**BT_1826 (MepB protein) in Bacteroides thetaiotaomicron [Q8A6Q1]**

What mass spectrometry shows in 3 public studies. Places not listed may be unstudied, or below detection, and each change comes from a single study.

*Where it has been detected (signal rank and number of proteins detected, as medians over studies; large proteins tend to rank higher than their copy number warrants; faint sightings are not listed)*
* cultured cells [#930 of 2200 (1 study)]

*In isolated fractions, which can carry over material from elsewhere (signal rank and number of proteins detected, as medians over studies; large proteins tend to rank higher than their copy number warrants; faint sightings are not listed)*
* cultured cells, membranes [#730 of 3200 (1 study)]

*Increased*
* glucose-6-phosphate dehydrogenase (BT1221) deletion vs wild type, in outer membrane vesicles from cultures of Bacteroides thetaiotaomicron VPI-5482: 2.6-fold (n=5)